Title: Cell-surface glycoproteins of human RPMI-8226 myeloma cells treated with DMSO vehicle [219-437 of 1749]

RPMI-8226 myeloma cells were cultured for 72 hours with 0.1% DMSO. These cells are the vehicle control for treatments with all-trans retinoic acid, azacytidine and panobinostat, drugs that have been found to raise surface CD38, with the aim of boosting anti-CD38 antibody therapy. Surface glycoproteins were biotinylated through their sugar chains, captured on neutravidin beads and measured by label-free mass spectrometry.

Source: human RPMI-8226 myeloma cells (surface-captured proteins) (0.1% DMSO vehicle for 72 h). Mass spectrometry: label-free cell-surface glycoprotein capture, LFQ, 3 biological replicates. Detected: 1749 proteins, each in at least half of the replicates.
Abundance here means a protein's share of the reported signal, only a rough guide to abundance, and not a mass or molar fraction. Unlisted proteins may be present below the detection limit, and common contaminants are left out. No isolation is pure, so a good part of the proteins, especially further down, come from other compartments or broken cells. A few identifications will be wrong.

HNRNPC/HNRNPCL4/HNRNPCL1/…: 880 ppm, usual location: nucleus; RPS16: 870 ppm, usual location: cytoplasm and nucleus; SF3B1: 860 ppm, usual location: nucleus; SLC38A1: 860 ppm, usual location: cell membrane; PDIA6: 860 ppm, usual location: endoplasmic reticulum and cell membrane; IGSF8: 860 ppm, usual location: cell membrane; SF3B3: 850 ppm, usual location: nucleus; RAB10: 850 ppm, usual location: cytoplasmic vesicle membrane and Golgi; HADHA: 850 ppm, usual location: mitochondrion; MDH2: 850 ppm, usual location: mitochondrion; SFPQ: 850 ppm, usual location: nucleus and cytoplasm; PABPC4: 840 ppm, usual location: cytoplasm; SLC30A1: 830 ppm, usual location: cell membrane and basolateral cell membrane; RARS1: 830 ppm, usual location: cytoplasm and cytosol; IARS1: 820 ppm, usual location: cytoplasm and cytosol; ERAP1: 820 ppm, usual location: endoplasmic reticulum.
GART: 810 ppm; IQGAP2: 810 ppm; ADGRE5: 790 ppm, usual location: cell membrane and secreted; HSPE1: 790 ppm, usual location: mitochondrion; ST14: 790 ppm, usual location: membrane; LRRC59: 790 ppm, usual location: microsome membrane and endoplasmic reticulum; HNRNPR: 790 ppm, usual location: nucleus and microsome; STIP1: 780 ppm, usual location: cytoplasm and nucleus; RPN2: 780 ppm, usual location: endoplasmic reticulum; PDIA4: 780 ppm, usual location: endoplasmic reticulum and melanosome; TUBB4B: 780 ppm, usual location: cytoplasm and cytoskeleton; RACK1: 770 ppm, usual location: cell membrane and cytoplasm; ALDH18A1: 770 ppm, usual location: mitochondrion; DDX17: 770 ppm, usual location: nucleus and nucleolus; HLA-DPB1: 770 ppm, usual location: cell membrane and endoplasmic reticulum; ATP2A2: 770 ppm, usual location: endoplasmic reticulum and sarcoplasmic reticulum membrane.
LNPEP: 770 ppm, usual location: cell membrane and secreted; HNRNPL: 760 ppm, usual location: nucleus and nucleoplasm; PHGDH: 760 ppm; CAND1: 760 ppm, usual location: cytoplasm and nucleus; ACLY: 760 ppm, usual location: cytoplasm and cytosol; CHD4: 740 ppm, usual location: nucleus and cytoplasm; SNRPN/SNRPB: 720 ppm, usual location: nucleus; S100A4: 720 ppm, usual location: secreted and nucleus; LMNB1: 710 ppm, usual location: nucleus; RPL10A: 700 ppm, usual location: cytoplasm; SLC38A2: 700 ppm, usual location: cell membrane; PAICS: 700 ppm; CCT6A: 700 ppm, usual location: cytoplasm; COPG1: 690 ppm, usual location: cytoplasm and Golgi; DDX39B: 690 ppm, usual location: nucleus and cytoplasm; SPTBN2: 690 ppm, usual location: cytoplasm and cytoskeleton.
MYL6: 690 ppm; CSTB: 690 ppm, usual location: cytoplasm and nucleus; RPLP0/RPLP0P6: 680 ppm, usual location: nucleus and cytoplasm; DLAT: 680 ppm, usual location: mitochondrion; PRPF19: 680 ppm, usual location: nucleus and nucleoplasm; ABCG2: 680 ppm, usual location: cell membrane and apical cell membrane; ACTL8: 680 ppm, usual location: cytoplasm and cytoskeleton; RPL26/RPL26L1: 670 ppm, usual location: cytoplasm; RCC2: 670 ppm, usual location: nucleus and nucleolus; MCM3: 660 ppm, usual location: nucleus and chromosome; RPL7: 660 ppm, usual location: cytoplasm; RBM25: 660 ppm, usual location: nucleus and cytoplasm; SELPLG: 660 ppm, usual location: membrane; MKI67: 650 ppm, usual location: chromosome and nucleus; DDOST: 650 ppm, usual location: endoplasmic reticulum; SLC25A3: 640 ppm, usual location: mitochondrion.
IARS2: 640 ppm, usual location: mitochondrion; BTN3A1: 640 ppm, usual location: cell membrane; CCT2: 640 ppm, usual location: cytoplasm; DDX3X/DDX3Y: 640 ppm, usual location: cell membrane and nucleus; ASS1: 640 ppm, usual location: cytoplasm and cytosol; SRRM2: 640 ppm, usual location: nucleus; RPL6: 630 ppm, usual location: cytoplasm and cytosol; TMPO: 630 ppm, usual location: nucleus and chromosome; YWHAZ: 630 ppm, usual location: cytoplasm and melanosome; AARS1: 620 ppm, usual location: cytoplasm and nucleus; MCM5: 620 ppm, usual location: nucleus and chromosome; ATAD3A: 620 ppm, usual location: mitochondrion; PSMD11: 620 ppm, usual location: nucleus and cytoplasm; SLC25A20: 620 ppm, usual location: mitochondrion; LRRC8A: 620 ppm, usual location: cell membrane and lysosome; SLC2A5: 610 ppm, usual location: apical cell membrane and cell membrane.
CD109: 610 ppm, usual location: cell membrane; KPNB1: 610 ppm, usual location: cytoplasm and nucleus; KHSRP: 610 ppm, usual location: nucleus and cytoplasm; CCT7: 600 ppm, usual location: cytoplasm; SLC2A1: 600 ppm, usual location: cell membrane and melanosome; PRPF40A: 600 ppm, usual location: nucleus; LBR: 600 ppm, usual location: nucleus and endoplasmic reticulum; CNTN1: 600 ppm, usual location: cell membrane; MCM4: 600 ppm, usual location: nucleus and chromosome; ANXA11: 600 ppm, usual location: cytoplasm and melanosome; JUP: 600 ppm, usual location: cell junction and adherens junction; HSD17B4: 600 ppm, usual location: peroxisome; RPS26/RPS26P11: 590 ppm, usual location: cytoplasm and cytosol; TMED10: 590 ppm, usual location: endoplasmic reticulum and Golgi; RAP1A/RAP1B/RAP1BL: 590 ppm, usual location: cell membrane and cytoplasm; LUC7L2: 590 ppm, usual location: nucleus and nucleoplasm.
FLOT1: 590 ppm, usual location: cell membrane and endosome; SLC16A1: 580 ppm, usual location: cell membrane and basolateral cell membrane; RPL34: 580 ppm, usual location: cytoplasm and cytosol; RBBP4: 580 ppm, usual location: nucleus and chromosome; LARS1: 580 ppm, usual location: cytoplasm; STT3B: 580 ppm, usual location: endoplasmic reticulum; SNRPD3: 580 ppm, usual location: cytoplasm and cytosol; FAS: 570 ppm, usual location: cell membrane and membrane raft; ESYT1: 570 ppm, usual location: endoplasmic reticulum and cell membrane; ITGA4: 570 ppm, usual location: membrane; COX4I1: 570 ppm, usual location: mitochondrion; DNAJB11: 570 ppm, usual location: endoplasmic reticulum; RAB6A: 570 ppm, usual location: Golgi and cytoplasmic vesicle; CSE1L: 570 ppm, usual location: cytoplasm and nucleus; COPB2: 560 ppm, usual location: cytoplasm and cytosol; EMC1: 560 ppm, usual location: endoplasmic reticulum.
ILF3: 560 ppm, usual location: nucleus and nucleolus; PFN1: 560 ppm, usual location: cytoplasm and cytoskeleton; EIF3A: 560 ppm, usual location: cytoplasm; GMPS: 560 ppm, usual location: cytoplasm and cytosol; NUP210: 560 ppm, usual location: nucleus and nuclear pore complex; PSMD2: 560 ppm; RSL1D1: 550 ppm, usual location: nucleus and nucleolus; LONP1: 550 ppm, usual location: mitochondrion; TMC6: 550 ppm, usual location: endoplasmic reticulum and Golgi; DDX21: 550 ppm, usual location: nucleus and nucleolus; NNT: 540 ppm, usual location: mitochondrion; NOMO3/NOMO2: 540 ppm, usual location: endoplasmic reticulum; CCT5: 540 ppm, usual location: cytoplasm and cytoskeleton; ADAR: 540 ppm, usual location: cytoplasm and nucleus; EIF3B: 540 ppm, usual location: cytoplasm and stress granule; RPS4X/RPS4Y2/RPS4Y1: 540 ppm, usual location: cytoplasm and nucleus.
MTA2: 530 ppm, usual location: nucleus; TMC8: 530 ppm, usual location: endoplasmic reticulum and Golgi; HADHB: 530 ppm, usual location: mitochondrion and endoplasmic reticulum; U2SURP: 530 ppm, usual location: nucleus; SCRIB: 530 ppm, usual location: cell membrane and cell junction; SDC1: 520 ppm, usual location: membrane and secreted; MTCH2: 510 ppm, usual location: mitochondrion; NUMA1: 510 ppm, usual location: nucleus and nucleoplasm; SNRPD2: 510 ppm, usual location: cytoplasm and cytosol; IDH2: 510 ppm, usual location: mitochondrion; TCOF1: 510 ppm, usual location: nucleus and nucleolus; FLOT2: 500 ppm, usual location: cell membrane and membrane; RPL12: 500 ppm, usual location: cytoplasm; SSRP1: 500 ppm, usual location: nucleus and nucleolus; CKAP5: 500 ppm, usual location: cytoplasm and cytoskeleton; GNB1: 500 ppm.
CPT1A: 500 ppm, usual location: mitochondrion; EPHB2: 500 ppm, usual location: cell membrane and cell projection; ACAA2: 490 ppm, usual location: mitochondrion; CYC1: 490 ppm, usual location: mitochondrion; SNRNP70: 480 ppm, usual location: nucleus and nucleoplasm; CACYBP: 480 ppm, usual location: nucleus and cytoplasm; FH: 480 ppm, usual location: mitochondrion and cytoplasm; MTHFD1: 480 ppm, usual location: cytoplasm; PSMC4: 480 ppm, usual location: cytoplasm and nucleus; EIF5A: 480 ppm, usual location: cytoplasm and nucleus; TRIM47: 480 ppm, usual location: cytoplasm and nucleus; SUPT16H: 480 ppm, usual location: nucleus and chromosome; TXN: 480 ppm, usual location: nucleus and cytoplasm; ABCE1: 480 ppm, usual location: cytoplasm and mitochondrion; PCBP2/PCBP3: 470 ppm, usual location: nucleus and cytoplasm; TRIM25: 470 ppm, usual location: cytoplasm and stress granule.
SMC4: 470 ppm, usual location: nucleus and cytoplasm; TOMM70: 470 ppm, usual location: mitochondrion; PTPRA: 470 ppm, usual location: cell membrane and cell junction; SLC25A13: 470 ppm, usual location: mitochondrion; XRCC5: 470 ppm, usual location: nucleus and nucleolus; EIF4G1: 470 ppm, usual location: cytoplasm and nucleus; DLD: 470 ppm, usual location: mitochondrion and nucleus; MT-CO2: 470 ppm, usual location: mitochondrion; SLC7A1: 460 ppm, usual location: cell membrane; RBM14: 460 ppm, usual location: nucleus and nucleolus; SSR4: 460 ppm, usual location: endoplasmic reticulum; OGDH: 460 ppm, usual location: mitochondrion and nucleus; FAM234A: 450 ppm, usual location: membrane; PDCD6IP: 450 ppm, usual location: cytoplasm and cytosol; RPL22: 450 ppm, usual location: cytoplasm; NEO1: 450 ppm, usual location: cell membrane.
HNRNPD: 450 ppm, usual location: nucleus and cytoplasm; PYCR1: 450 ppm, usual location: mitochondrion; NUP205: 450 ppm, usual location: nucleus and nuclear pore complex; NUCB1: 450 ppm, usual location: Golgi and cytoplasm; HLA-DPA1: 450 ppm, usual location: cell membrane and endoplasmic reticulum; BCLAF1: 440 ppm, usual location: cytoplasm and nucleus; SRP72: 440 ppm, usual location: cytoplasm and endoplasmic reticulum; CYFIP2: 440 ppm, usual location: cytoplasm and nucleus; PODXL: 440 ppm, usual location: apical cell membrane and cell projection; RPL30: 440 ppm, usual location: cytoplasm; HLA-DQB1: 430 ppm, usual location: cell membrane and endoplasmic reticulum; TPR: 430 ppm, usual location: nucleus and nuclear pore complex; UGGT1: 430 ppm, usual location: endoplasmic reticulum; ATP6V0A1: 430 ppm, usual location: cytoplasmic vesicle and clathrin-coated vesicle membrane; SIGLEC7: 430 ppm, usual location: membrane; PRPF6: 430 ppm, usual location: nucleus and nucleoplasm.
EEF1B2: 430 ppm; LGALS1: 430 ppm, usual location: secreted and extracellular space; CAPZA1: 420 ppm, usual location: cytoplasm and cytoskeleton; TOP2A: 420 ppm, usual location: cytoplasm and nucleus; CD28: 420 ppm, usual location: cell membrane and cell surface; EIF4G2: 420 ppm; GLUD1/GLUD2: 420 ppm, usual location: mitochondrion and endoplasmic reticulum; QARS1: 420 ppm, usual location: cytoplasm and cytosol; PMPCB: 420 ppm, usual location: mitochondrion; SLC25A10: 420 ppm, usual location: mitochondrion; NDC80: 410 ppm, usual location: nucleus and chromosome; PCBP1: 410 ppm, usual location: nucleus and cytoplasm; CBX3: 410 ppm, usual location: nucleus; KHDRBS1: 410 ppm, usual location: nucleus and cytoplasm; XRCC6: 410 ppm, usual location: nucleus and chromosome; STOML2: 410 ppm, usual location: cell membrane and mitochondrion.
FCER2: 410 ppm, usual location: cell membrane and secreted; CALU: 410 ppm, usual location: endoplasmic reticulum and Golgi; TMED7: 410 ppm, usual location: endoplasmic reticulum and Golgi; HSD17B10: 400 ppm, usual location: mitochondrion; PRDX2: 400 ppm, usual location: cytoplasm; VDAC3: 400 ppm, usual location: mitochondrion and membrane; FLVCR1: 400 ppm, usual location: cell membrane and mitochondrion; PODXL2: 400 ppm, usual location: membrane; FMNL1: 400 ppm, usual location: cytoplasm and cell membrane; KARS1: 400 ppm, usual location: cytoplasm and cytosol; ATP2B4: 400 ppm, usual location: cell membrane and cell projection.